## Toxoplasma gondii hypothetical protein (TGGT1_213067)

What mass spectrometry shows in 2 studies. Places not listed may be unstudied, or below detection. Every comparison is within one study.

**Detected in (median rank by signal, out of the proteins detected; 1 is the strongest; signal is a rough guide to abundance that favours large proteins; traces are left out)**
- tachyzoites | #2100 of 5300 (1 study)

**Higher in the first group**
- Toxoplasma gondii GT1 tachyzoites purified from infected human foreskin fibroblast cultures; iron depletion (deferoxamine) vs control: 2.3× (n=3)
- Toxoplasma gondii tachyzoites (RH dKU80 background) complemented with TgPRO, grown in human fibroblasts and isolated; 1% oxygen vs 21% oxygen, in parasites with wild-type TgPRO: 1.4× (n=3)